**Heme**

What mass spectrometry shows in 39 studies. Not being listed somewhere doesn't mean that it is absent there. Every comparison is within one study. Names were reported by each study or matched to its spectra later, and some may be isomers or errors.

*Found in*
blood plasma (Homo sapiens) — 8 studies
blood serum (Mus musculus) — 5 studies
blood serum (Homo sapiens) — 3 studies
blood plasma (Mus musculus) — 3 studies
lung (Mus musculus) — 2 studies
cecal contents (Mus musculus) — 2 studies
colon contents (Mus musculus) — 2 studies
right ventricle (Rattus norvegicus) — 2 studies
edible part (Beta vulgaris) — 1 study
MDCK cells (Canis lupus familiaris) — 1 study
edible part (Cicer arietinum) — 1 study
edible part (Daucus carota) — 1 study
head (Drosophila melanogaster) — 1 study
edible part (Glycine max) — 1 study
blood serum (Homo sapiens with Plasmodium falciparum) — 1 study
liver (Homo sapiens) — 1 study
feces (Homo sapiens) — 1 study
fallopian tube epithelial cells (Homo sapiens) — 1 study
ovarian cancer cells (Homo sapiens) — 1 study
red blood cells (Homo sapiens) — 1 study
edible part (Lactuca sativa) — 1 study
edible part (Malus domestica) — 1 study
cecal contents (Mus musculus with Clostridioides difficile) — 1 study
blood (Mus musculus) — 1 study
blood plasma (Mus musculus with Plasmodium chabaudi) — 1 study
cecum (Mus musculus with Escherichia coli) — 1 study
cecum (Mus musculus) — 1 study
spleen B cells (Mus musculus) — 1 study
cultured kidney cells (Mus musculus) — 1 study
heart (Mus musculus) — 1 study
colon mucosa (Mus musculus) — 1 study
stomach contents (Mus musculus) — 1 study
mid small intestine contents (Mus musculus) — 1 study
distal small intestine contents (Mus musculus) — 1 study
bronchoalveolar lavage fluid (Mus musculus) — 1 study
cerebral cortex (Mus musculus) — 1 study
edible part (Ocimum basilicum) — 1 study
edible part (Phaseolus vulgaris) — 1 study
edible part (Pyrus communis) — 1 study
hippocampus (Rattus norvegicus) — 1 study
blood plasma (Rattus norvegicus) — 1 study
edible part (Solanum lycopersicum) — 1 study
edible part (Solanum tuberosum) — 1 study

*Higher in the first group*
antibiotic cocktail vs normal drinking water, both exposed to air [serum of adult male C57BL/6J mice]: 3.9× (n=7)
Ift88 knockout vs Ift88 rescue [mouse Ift88-null kidney cells]: 1.5× (n=6)
glial Ak1 knockdown vs control [heads of adult Drosophila melanogaster]: 1.8× (n=3)

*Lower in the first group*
Plasmodium chabaudi infection vs uninfected [plasma of female NZO/HILtJ mice]: 2.6× (n=10)
Plasmodium falciparum malaria vs before infection [serum of children]: 2× (n=99)
STZ plus high-fat diet (STAM) vs control at 7 weeks of age [serum of male C57BL/6 STAM-model mice at 7 weeks of age]: 5.5× (n=5)
bleomycin (1 week) vs saline [bronchoalveolar lavage fluid of adult male C57BL/6 mice]: 6.1× (n=6)